Trypanosoma cruzi Tc00.1047053508355.150 (26S proteasome regulatory subunit RPN3) [Q4E3B3]

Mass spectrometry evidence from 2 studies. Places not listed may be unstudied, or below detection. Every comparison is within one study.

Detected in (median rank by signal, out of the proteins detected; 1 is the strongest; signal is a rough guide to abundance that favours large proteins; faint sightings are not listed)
  epimastigotes | #740 of 7500 (1 study)
  amastigotes | #1000 of 4700 (1 study)
  trypomastigotes | #1000 of 3400 (1 study)
  cultured cells | #1100 of 1900 (1 study)